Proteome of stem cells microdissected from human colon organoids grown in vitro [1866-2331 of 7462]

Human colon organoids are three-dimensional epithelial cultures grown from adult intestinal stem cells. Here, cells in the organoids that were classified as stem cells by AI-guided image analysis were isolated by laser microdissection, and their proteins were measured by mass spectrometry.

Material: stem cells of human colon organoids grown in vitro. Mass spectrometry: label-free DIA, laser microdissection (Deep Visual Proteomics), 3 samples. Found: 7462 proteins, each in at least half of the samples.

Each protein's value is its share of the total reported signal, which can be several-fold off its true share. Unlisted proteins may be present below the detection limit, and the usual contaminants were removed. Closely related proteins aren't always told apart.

symbol	protein	share (ppm)
KIAA1217	Sickle tail protein homolog	75
OXCT1	Succinyl-CoA:3-ketoacid coenzyme A transferase 1, mitochondrial	75
NPM3	Nucleoplasmin-3	75
EPS15L1	Epidermal growth factor receptor substrate 15-like 1	75
PTPN23	Tyrosine-protein phosphatase non-receptor type 23	75
BRIX1	Ribosome biogenesis protein BRX1 homolog	75
PCYT2	Ethanolamine-phosphate cytidylyltransferase	75
RALB	Ras-related protein Ral-B	75
HDHD3	Haloacid dehalogenase-like hydrolase domain-containing protein 3	74
GDF15	Growth/differentiation factor 15	74
VPS36	Vacuolar protein-sorting-associated protein 36	74
MRPL22	Large ribosomal subunit protein uL22m	74
GIPC1	PDZ domain-containing protein GIPC1	74
CRAT	Carnitine O-acetyltransferase	74
PYCARD	Apoptosis-associated speck-like protein containing a CARD	74
PRXL2A	Peroxiredoxin-like 2A	74
HSPA2	Heat shock-related 70 kDa protein 2	74
PPME1	Protein phosphatase methylesterase 1	74
ALDH16A1	Aldehyde dehydrogenase family 16 member A1	74
RPRD1A	Regulation of nuclear pre-mRNA domain-containing protein 1A	74
RSU1	Ras suppressor protein 1	74
ARL1	ADP-ribosylation factor-like protein 1	74
DR1	Protein Dr1	74
TTC1	Tetratricopeptide repeat protein 1	74
PFAS	Phosphoribosylformylglycinamidine synthase	74
DNAJC10	DnaJ homolog subfamily C member 10	74
MAP2K1	Dual specificity mitogen-activated protein kinase kinase 1	74
TAX1BP3	Tax1-binding protein 3	74
NDUFB1	NADH dehydrogenase [ubiquinone] 1 beta subcomplex subunit 1	74
GATC	Glutamyl-tRNA(Gln) amidotransferase subunit C, mitochondrial	74
NDUFB2	NADH dehydrogenase [ubiquinone] 1 beta subcomplex subunit 2, mitochondrial	74
CAVIN2	Caveolae-associated protein 2	74
DRG1	Developmentally-regulated GTP-binding protein 1	74
MCCC1	Methylcrotonoyl-CoA carboxylase subunit alpha, mitochondrial	74
GALNT1	Polypeptide N-acetylgalactosaminyltransferase 1	73
PAIP1	Polyadenylate-binding protein-interacting protein 1	73
CSTF1	Cleavage stimulation factor subunit 1	73
FADS2	Acyl-CoA 6-desaturase	73
ZRANB2	Zinc finger Ran-binding domain-containing protein 2	73
CBX1	Chromobox protein homolog 1	73
VAMP8	Vesicle-associated membrane protein 8	73
JCHAIN	Immunoglobulin J chain	73
MIA3	Transport and Golgi organization protein 1 homolog	73
AQR	RNA helicase aquarius	73
UBA3	NEDD8-activating enzyme E1 catalytic subunit	73
KDM3B	Lysine-specific demethylase 3B	72
NOSIP	Nitric oxide synthase-interacting protein	72
MTHFD2	Bifunctional methylenetetrahydrofolate dehydrogenase/cyclohydrolase, mitochondrial	72
CRNKL1	Crooked neck-like protein 1	72
PPAT	Amidophosphoribosyltransferase	72
MACROD1	ADP-ribose glycohydrolase MACROD1	72
WRNIP1	ATPase WRNIP1	72
AKAP17A	A-kinase anchor protein 17A	72
SEC24A	Protein transport protein Sec24A	72
DHCR24	Delta(24)-sterol reductase	72
MRPS26	Small ribosomal subunit protein mS26	72
PTPRK	Receptor-type tyrosine-protein phosphatase kappa	72
ITGA3	Integrin alpha-3	72
DCTN3	Dynactin subunit 3	72
RBM47	RNA-binding protein 47	72
TRMT112	Multifunctional methyltransferase subunit TRM112-like protein	72
RBM22	Pre-mRNA-splicing factor RBM22	72
CRYBG1	Beta/gamma crystallin domain-containing protein 1	72
PGLS	6-phosphogluconolactonase	72
POLR2A	DNA-directed RNA polymerase II subunit RPB1	72
NUP88	Nuclear pore complex protein Nup88	71
PRRC2C	Protein PRRC2C	71
UBE2E3	Ubiquitin-conjugating enzyme E2 E3	71
FDXR	NADPH:adrenodoxin oxidoreductase, mitochondrial	71
TRIM2	Tripartite motif-containing protein 2	71
CREB1	Cyclic AMP-responsive element-binding protein 1	71
NUP54	Nucleoporin p54	71
SLC16A1	Monocarboxylate transporter 1	71
NHP2	H/ACA ribonucleoprotein complex subunit 2	71
CCDC12	Coiled-coil domain-containing protein 12	71
MYO1A	Unconventional myosin-Ia	71
YES1	Tyrosine-protein kinase Yes	71
LGALS1	Galectin-1	71
MYG1	MYG1 exonuclease	71
YLPM1	YLP motif-containing protein 1	71
SHTN1	Shootin-1	71
ITPK1	Inositol-tetrakisphosphate 1-kinase	71
RRM1	Ribonucleoside-diphosphate reductase large subunit	71
MRPL17	Large ribosomal subunit protein bL17m	71
HAT1	Histone acetyltransferase type B catalytic subunit	71
STXBP2	Syntaxin-binding protein 2	70
MRPL18	Large ribosomal subunit protein uL18m	70
AP3D1	AP-3 complex subunit delta-1	70
IGFBP2	Insulin-like growth factor-binding protein 2	70
CASP6	Caspase-6	70
NUP210	Nuclear pore membrane glycoprotein 210	70
PON1	Serum paraoxonase/arylesterase 1	70
SNX6	Sorting nexin-6	70
MYCBP	c-Myc-binding protein	70
GFUS	GDP-L-fucose synthase	70
MRPL50	Large ribosomal subunit protein mL50	70
RPIA	Ribose-5-phosphate isomerase	70
NDUFAF3	NADH dehydrogenase [ubiquinone] 1 alpha subcomplex assembly factor 3	70
YKT6	Synaptobrevin homolog YKT6	70
STUB1	E3 ubiquitin-protein ligase CHIP	70
ANXA13	Annexin A13	70
NIT1	Deaminated glutathione amidase	70
SGPL1	Sphingosine-1-phosphate lyase 1	70
CASP3	Caspase-3	70
PRKAB1	5'-AMP-activated protein kinase subunit beta-1	70
BCCIP	BRCA2 and CDKN1A-interacting protein	70
DBT	Lipoamide acyltransferase component of branched-chain alpha-keto acid dehydrogenase complex, mitochondrial	70
FN3KRP	Ketosamine-3-kinase	70
TARS2	Threonine--tRNA ligase, mitochondrial	70
SACM1L	Phosphatidylinositol-3-phosphatase SAC1	70
CSK	Tyrosine-protein kinase CSK	70
CARMIL1	F-actin-uncapping protein LRRC16A	70
SNX3	Sorting nexin-3	70
SQLE	Squalene monooxygenase	70
WDR75	WD repeat-containing protein 75	69
POLR2E	DNA-directed RNA polymerases I, II, and III subunit RPABC1	69
VBP1	Prefoldin subunit 3	69
EDC4	Enhancer of mRNA-decapping protein 4	69
GNE	Bifunctional UDP-N-acetylglucosamine 2-epimerase/N-acetylmannosamine kinase	69
NUP35	Nucleoporin NUP35	69
POLR2H	DNA-directed RNA polymerases I, II, and III subunit RPABC3	69
MSL1	Male-specific lethal 1 homolog	69
CERS6	Ceramide synthase 6	69
CHID1	Chitinase domain-containing protein 1	69
PPP1R14B	Protein phosphatase 1 regulatory subunit 14B	69
GOLM2	Protein GOLM2	69
RTF1	RNA polymerase-associated protein RTF1 homolog	69
NCBP1	Nuclear cap-binding protein subunit 1	69
PPIG	Peptidyl-prolyl cis-trans isomerase G	69
NUP153	Nuclear pore complex protein Nup153	69
ITPR3	Inositol 1,4,5-trisphosphate-gated calcium channel ITPR3	69
EIF2AK2	Interferon-induced, double-stranded RNA-activated protein kinase	69
SURF6	Surfeit locus protein 6	69
ACACA	Acetyl-CoA carboxylase 1	69
SLC30A1	Proton-coupled zinc antiporter SLC30A1	69
FAM83H	Protein FAM83H	69
XPO7	Exportin-7	69
SNX27	Sorting nexin-27	69
TIMM9	Mitochondrial import inner membrane translocase subunit Tim9	69
FOXRED1	FAD-dependent oxidoreductase domain-containing protein 1	69
DNPH1	5-hydroxymethyl-dUMP N-hydrolase	68
GRWD1	Glutamate-rich WD repeat-containing protein 1	68
PSPH	Phosphoserine phosphatase	68
UNC45A	Protein unc-45 homolog A	68
RAB18	Ras-related protein Rab-18	68
BDH2	Dehydrogenase/reductase SDR family member 6	68
TJP3	Tight junction protein ZO-3	68
RAB22A	Ras-related protein Rab-22A	68
AGK	Acylglycerol kinase, mitochondrial	68
CTSC	Dipeptidyl peptidase 1	68
UBE2V1	Ubiquitin-conjugating enzyme E2 variant 1	68
CCS	Copper chaperone for superoxide dismutase	68
KDM1A	Lysine-specific histone demethylase 1A	68
IDH3G	Isocitrate dehydrogenase [NAD] subunit gamma, mitochondrial	68
SH3PXD2B	SH3 and PX domain-containing protein 2B	68
RFC4	Replication factor C subunit 4	68
CDC73	Parafibromin	68
RFC5	Replication factor C subunit 5	68
MYL6B	Myosin light chain 6B	68
SKIC8	Superkiller complex protein 8	68
DOCK7	Dedicator of cytokinesis protein 7	68
ITGA2	Integrin alpha-2	68
P4HA2	Prolyl 4-hydroxylase subunit alpha-2	68
ADNP	Activity-dependent neuroprotector homeobox protein	68
GATAD2A	Transcriptional repressor p66-alpha	68
AK1	Adenylate kinase isoenzyme 1	68
DPM1	Dolichol-phosphate mannosyltransferase subunit 1	68
TMEM11	Transmembrane protein 11, mitochondrial	68
WDR12	Ribosome biogenesis protein WDR12	67
NUMB	Protein numb homolog	67
CBS	Cystathionine beta-synthase	67
TCN2	Transcobalamin-2	67
SLTM	SAFB-like transcription modulator	67
KYAT3	Kynurenine--oxoglutarate transaminase 3	67
CLPX	ATP-dependent clpX-like chaperone, mitochondrial	67
MRPL15	Large ribosomal subunit protein uL15m	67
AP2A2	AP-2 complex subunit alpha-2	67
ACSF3	Malonate--CoA ligase ACSF3, mitochondrial	67
DERL1	Derlin-1	67
PARP4	Protein mono-ADP-ribosyltransferase PARP4	67
KLC4	Kinesin light chain 4	67
ELAC2	Zinc phosphodiesterase ELAC protein 2	67
LAMTOR1	Ragulator complex protein LAMTOR1	67
EPHX1	Epoxide hydrolase 1	67
SAMHD1	Deoxynucleoside triphosphate triphosphohydrolase SAMHD1	67
DCXR	L-xylulose reductase	67
PRPF3	U4/U6 small nuclear ribonucleoprotein Prp3	67
SPAG9	C-Jun-amino-terminal kinase-interacting protein 4	67
ARHGAP18	Rho GTPase-activating protein 18	67
MRPL58	Large ribosomal subunit protein mL62	67
ARID3B	AT-rich interactive domain-containing protein 3B	67
MRPS5	Small ribosomal subunit protein uS5m	67
EIF2B3	Translation initiation factor eIF2B subunit gamma	67
BUD23	18S rRNA (guanine-N(7))-methyltransferase	67
MINK1	Misshapen-like kinase 1	67
ATXN10	Ataxin-10	67
AGMAT	Guanidino acid hydrolase, mitochondrial	67
THUMPD1	THUMP domain-containing protein 1	67
SLC12A7	Solute carrier family 12 member 7	67
UMPS	Uridine 5'-monophosphate synthase	67
SEC63	Translocation protein SEC63 homolog	67
NUP85	Nuclear pore complex protein Nup85	67
SHROOM3	Protein Shroom3	66
CAB39	Calcium-binding protein 39	66
CGN	Cingulin	66
DDAH2	Putative hydrolase DDAH2	66
ADAM10	Disintegrin and metalloproteinase domain-containing protein 10	66
ACOT13	Acyl-coenzyme A thioesterase 13	66
GNA11	Guanine nucleotide-binding protein subunit alpha-11	66
GIT1	ARF GTPase-activating protein GIT1	66
SLC26A3	Chloride anion exchanger	66
TUBGCP6	Gamma-tubulin complex component 6	66
EIF2B4	Translation initiation factor eIF2B subunit delta	66
SAFB2	Scaffold attachment factor B2	66
RPS6KA3	Ribosomal protein S6 kinase alpha-3	66
TP53RK	EKC/KEOPS complex subunit TP53RK	66
VSNL1	Visinin-like protein 1	66
NDUFA12	NADH dehydrogenase [ubiquinone] 1 alpha subcomplex subunit 12	66
CPD	Carboxypeptidase D	66
CUL1	Cullin-1	66
NCSTN	Nicastrin	66
PRPF31	U4/U6 small nuclear ribonucleoprotein Prp31	66
AIP	AH receptor-interacting protein	66
PLEKHJ1	Pleckstrin homology domain-containing family J member 1	66
PDS5A	Sister chromatid cohesion protein PDS5 homolog A	66
CCDC88B	Coiled-coil domain-containing protein 88B	65
SPR	Sepiapterin reductase	65
FNBP1L	Formin-binding protein 1-like	65
ACSL4	Long-chain-fatty-acid--CoA ligase 4	65
MYO18A	Unconventional myosin-XVIIIa	65
PAF1	RNA polymerase II-associated factor 1 homolog	65
POLDIP2	Polymerase delta-interacting protein 2	65
MRPL46	Large ribosomal subunit protein mL46	65
NFIC	Nuclear factor 1 C-type	65
MYO1E	Unconventional myosin-Ie	65
DGLUCY	D-glutamate cyclase, mitochondrial	65
AAAS	Aladin	65
ARPC5L	Actin-related protein 2/3 complex subunit 5-like protein	65
MRPL11	Large ribosomal subunit protein uL11m	65
TBL1XR1	F-box-like/WD repeat-containing protein TBL1XR1	65
NOL7	U3 small nucleolar RNA-associated protein NOL7	65
MAD2L1	Mitotic spindle assembly checkpoint protein MAD2A	65
DNMT1	DNA (cytosine-5)-methyltransferase 1	65
TKFC	Triokinase/FMN cyclase	65
RPS29	Small ribosomal subunit protein uS14	64
SUPT6H	Transcription elongation factor SPT6	64
CKAP5	Cytoskeleton-associated protein 5	64
TAF15	TATA-binding protein-associated factor 2N	64
PUM1	Pumilio homolog 1	64
DFFA	DNA fragmentation factor subunit alpha	64
ENY2	Transcription and mRNA export factor ENY2	64
LRP1	Prolow-density lipoprotein receptor-related protein 1	64
SMC2	Structural maintenance of chromosomes protein 2	64
RER1	Protein RER1	64
CHCHD4	Mitochondrial intermembrane space import and assembly protein 40	64
BCAT2	Branched-chain-amino-acid aminotransferase, mitochondrial	64
SOD3	Extracellular superoxide dismutase [Cu-Zn]	64
FERMT2	Fermitin family homolog 2	64
CHMP3	Charged multivesicular body protein 3	64
S100P	Protein S100-P	64
ASCC3	Activating signal cointegrator 1 complex subunit 3	64
MAPK14	Mitogen-activated protein kinase 14	64
LRRC40	Leucine-rich repeat-containing protein 40	64
HEBP1	Heme-binding protein 1	64
THOC2	THO complex subunit 2	64
SNX12	Sorting nexin-12	64
PHF6	PHD finger protein 6	64
MEPCE	7SK snRNA methylphosphate capping enzyme	64
COPS2	COP9 signalosome complex subunit 2	64
HM13	Signal peptide peptidase	64
MRPL4	Large ribosomal subunit protein uL4m	64
HTATIP2	Protein HTATIP2	64
ILK	Scaffold protein ILK	64
BPNT2	Golgi-resident adenosine 3',5'-bisphosphate 3'-phosphatase	64
SMARCE1	SWI/SNF-related matrix-associated actin-dependent regulator of chromatin subfamily E member 1	64
NMES1	Normal mucosa of esophagus-specific gene 1 protein	64
OCIAD2	OCIA domain-containing protein 2	64
ADAM9	Disintegrin and metalloproteinase domain-containing protein 9	64
FUT6	4-galactosyl-N-acetylglucosaminide 3-alpha-L-fucosyltransferase FUT6	64
PIGS	GPI-anchor transamidase component PIGS	64
MYO5B	Unconventional myosin-Vb	64
HRG	Histidine-rich glycoprotein	64
ABHD12	Lysophosphatidylserine lipase ABHD12	63
MTX2	Metaxin-2	63
NUP43	Nucleoporin Nup43	63
MBNL1	Muscleblind-like protein 1	63
RRP1B	Ribosomal RNA processing protein 1 homolog B	63
CHMP4C	Charged multivesicular body protein 4c	63
USP9X	Ubiquitin carboxyl-terminal hydrolase 9X	63
VWA5A	von Willebrand factor A domain-containing protein 5A	63
NUP133	Nuclear pore complex protein Nup133	63
ILVBL	2-hydroxyacyl-CoA lyase 2	63
FIP1L1	Pre-mRNA 3'-end-processing factor FIP1	63
MREG	Melanoregulin	63
NMD3	60S ribosomal export protein NMD3	63
LPCAT2	Lysophosphatidylcholine acyltransferase 2	63
PLEKHA6	Pleckstrin homology domain-containing family A member 6	63
LARP4B	La-related protein 4B	63
MARK2	Serine/threonine-protein kinase MARK2	63
PPP3R1	Calcineurin subunit B type 1	63
AMPD2	AMP deaminase 2	63
AKAP1	A-kinase anchor protein 1, mitochondrial	63
PSMF1	Proteasome inhibitor PI31 subunit	63
SMAP2	Stromal membrane-associated protein 2	63
GTF2F2	General transcription factor IIF subunit 2	63
BLMH	Bleomycin hydrolase	63
RPRD1B	Regulation of nuclear pre-mRNA domain-containing protein 1B	62
EXOSC10	Exosome complex component 10	62
CROCC	Rootletin	62
C11orf54	Ester hydrolase C11orf54	62
APP	Amyloid-beta precursor protein	62
VRK1	Serine/threonine-protein kinase VRK1	62
RBM15	RNA-binding protein 15	62
MYO7B	Unconventional myosin-VIIb	62
COG8	Conserved oligomeric Golgi complex subunit 8	62
PSMG2	Proteasome assembly chaperone 2	62
CA12	Carbonic anhydrase 12	62
NFKB1	Nuclear factor NF-kappa-B p105 subunit	62
PRPF4	U4/U6 small nuclear ribonucleoprotein Prp4	62
KLC1	Kinesin light chain 1	62
DIS3	Exosome complex exonuclease RRP44	62
ACAD10	Acyl-CoA dehydrogenase family member 10	62
CTSB	Cathepsin B	62
VPS4A	Vacuolar protein sorting-associated protein 4A	62
GEMIN5	Gem-associated protein 5	62
OGT	UDP-N-acetylglucosamine--peptide N-acetylglucosaminyltransferase 110 kDa subunit	62
WDR36	WD repeat-containing protein 36	61
CHCHD6	MICOS complex subunit MIC25	61
EXOSC3	Exosome complex component RRP40	61
GNPDA1	Glucosamine-6-phosphate deaminase 1	61
CDS2	Phosphatidate cytidylyltransferase 2	61
TIPRL	TIP41-like protein	61
PPL	Periplakin	61
HOOK1	Protein Hook homolog 1	61
UTP3	Something about silencing protein 10	61
UNC80	Protein unc-80 homolog	61
MIX23	Protein MIX23	61
KIF2A	Kinesin-like protein KIF2A	61
COPS5	COP9 signalosome complex subunit 5	61
CUL4B	Cullin-4B	61
ZNRD2	Protein ZNRD2	61
STXBP6	Syntaxin-binding protein 6	61
SKIC2	Superkiller complex protein 2	61
GRIPAP1	GRIP1-associated protein 1	61
TOLLIP	Toll-interacting protein	61
PPP2R5D	Serine/threonine-protein phosphatase 2A 56 kDa regulatory subunit delta isoform	61
SPDL1	Protein Spindly	61
ASCC2	Activating signal cointegrator 1 complex subunit 2	61
SARG	Specifically androgen-regulated gene protein	61
DHX36	ATP-dependent DNA/RNA helicase DHX36	61
SSH3	Protein phosphatase Slingshot homolog 3	61
PAK4	Serine/threonine-protein kinase PAK 4	61
PABPC3	Polyadenylate-binding protein 3	61
RETSAT	All-trans-retinol 13,14-reductase	61
SNX5	Sorting nexin-5	61
TSPAN13/TSPAN31	Tetraspanin-13	61
CBFB	Core-binding factor subunit beta	61
EIF2B2	Translation initiation factor eIF2B subunit beta	61
DDX50	ATP-dependent RNA helicase DDX50	61
NXF1	Nuclear RNA export factor 1	61
MRPL1	Large ribosomal subunit protein uL1m	60
AP1G2	AP-1 complex subunit gamma-like 2	60
XPO4	Exportin-4	60
RDH13	Retinol dehydrogenase 13	60
PLPBP	Pyridoxal phosphate homeostasis protein	60
STAT3	Signal transducer and activator of transcription 3	60
CELF2	CUGBP Elav-like family member 2	60
SETD2	Histone-lysine N-methyltransferase SETD2	60
HPCAL1	Hippocalcin-like protein 1	60
TP53I11	Tumor protein p53-inducible protein 11	60
EIF4EBP1	Eukaryotic translation initiation factor 4E-binding protein 1	60
ELOB	Elongin-B	60
TNXB	Tenascin-X	60
MVK	Mevalonate kinase	60
HYPK	Huntingtin-interacting protein K	60
TIMM8A	Mitochondrial import inner membrane translocase subunit Tim8 A	60
ENDOG	Endonuclease G, mitochondrial	60
AGPAT5	1-acyl-sn-glycerol-3-phosphate acyltransferase epsilon	60
MRPS7	Small ribosomal subunit protein uS7m	60
GGH	Gamma-glutamyl hydrolase	60
STAU1	Double-stranded RNA-binding protein Staufen homolog 1	60
CA8	Carbonic anhydrase-related protein	60
CEMIP	Cell migration-inducing and hyaluronan-binding protein	60
EXOSC4	Exosome complex component RRP41	60
WFS1	Wolframin	60
ZMYM2	Zinc finger MYM-type protein 2	59
POLR2C	DNA-directed RNA polymerase II subunit RPB3	59
PATL1	Protein PAT1 homolog 1	59
NT5DC2	5'-nucleotidase domain-containing protein 2	59
EMC8	ER membrane protein complex subunit 8	59
FKBP8	Peptidyl-prolyl cis-trans isomerase FKBP8	59
PPFIBP2	Liprin-beta-2	59
ZNF703	Zinc finger protein 703	59
MRPS25	Small ribosomal subunit protein mS25	59
RMDN3	Regulator of microtubule dynamics protein 3	59
PSMB8	Proteasome subunit beta type-8	59
MAVS	Mitochondrial antiviral-signaling protein	59
PAXX	Protein PAXX	59
RHOG	Rho-related GTP-binding protein RhoG	59
ANKRD22	Ankyrin repeat domain-containing protein 22	59
CALML4	Calmodulin-like protein 4	59
PLRG1	Pleiotropic regulator 1	59
MRPL9	Large ribosomal subunit protein bL9m	59
CNOT3	CCR4-NOT transcription complex subunit 3	59
CLIP1	CAP-Gly domain-containing linker protein 1	59
MUC13	Mucin-13	59
MRPS18B	Small ribosomal subunit protein mS40	59
LSM14A	Protein LSM14 homolog A	59
EPB41L1	Band 4.1-like protein 1	59
POLDIP3	Polymerase delta-interacting protein 3	59
SMAP	Small acidic protein	59
MRPL45	Large ribosomal subunit protein mL45	59
PPP1R8	Nuclear inhibitor of protein phosphatase 1	59
SRP54	Signal recognition particle subunit SRP54	59
SUN2	SUN domain-containing protein 2	59
SRP72	Signal recognition particle subunit SRP72	59
NHLRC2	NHL repeat-containing protein 2	59
TMEM63A	Mechanosensitive cation channel TMEM63A	59
ARPIN	Arpin	59
CEPT1	Choline/ethanolaminephosphotransferase 1	59
ABR	Active breakpoint cluster region-related protein	59
COPS8	COP9 signalosome complex subunit 8	59
SEMA4B	Semaphorin-4B	59
GIGYF2	GRB10-interacting GYF protein 2	59
NPTN	Neuroplastin	59
COQ8A	Atypical kinase COQ8A, mitochondrial	59
CARM1	Histone-arginine methyltransferase CARM1	59
TMEM214	Transmembrane protein 214	59
MAP2K3	Dual specificity mitogen-activated protein kinase kinase 3	58
CLIC6	Chloride intracellular channel protein 6	58
BYSL	Bystin	58
MRPL13	Large ribosomal subunit protein uL13m	58
TMX3	Protein disulfide-isomerase TMX3	58
EDC3	Enhancer of mRNA-decapping protein 3	58
COX20	Cytochrome c oxidase assembly protein COX20, mitochondrial	58
FBLL1	RNA 2'-O-methyltransferase FBLL1	58
ERCC3	General transcription and DNA repair factor IIH helicase/translocase subunit XPB	58
SNW1	SNW domain-containing protein 1	58
NT5DC3	5'-nucleotidase domain-containing protein 3	58
ACOT9	Acyl-coenzyme A thioesterase 9, mitochondrial	58
MLH1	DNA mismatch repair protein Mlh1	58
DNAAF5	Dynein axonemal assembly factor 5	58
SPINT2	Kunitz-type protease inhibitor 2	58
TLN2	Talin-2	58
NUDCD1	NudC domain-containing protein 1	58
TWF2	Twinfilin-2	58
BRCC3	Lys-63-specific deubiquitinase BRCC36	58
PARVA	Alpha-parvin	58
RNF114	E3 ubiquitin-protein ligase RNF114	58
ATP13A1	Endoplasmic reticulum transmembrane helix translocase	58
UBL4A	Ubiquitin-like protein 4A	58
CD47	Leukocyte surface antigen CD47	58
MT-ND5	NADH-ubiquinone oxidoreductase chain 5	58
TSPAN3	Tetraspanin-3	58
PPIL4	Peptidyl-prolyl cis-trans isomerase-like 4	58
ARL6IP4	ADP-ribosylation factor-like protein 6-interacting protein 4	58
LNPK	Endoplasmic reticulum junction formation protein lunapark	58
STRBP	Spermatid perinuclear RNA-binding protein	58
CETN2	Centrin-2	58
TIGAR	Fructose-2,6-bisphosphatase TIGAR	58
RRP1	Ribosomal RNA processing protein 1 homolog A	57
STX4	Syntaxin-4	57
C11orf98	Uncharacterized protein C11orf98	57
NECTIN1	Nectin-1	57
NUCB2	Nucleobindin-2	57
HNF4A	Hepatocyte nuclear factor 4-alpha	57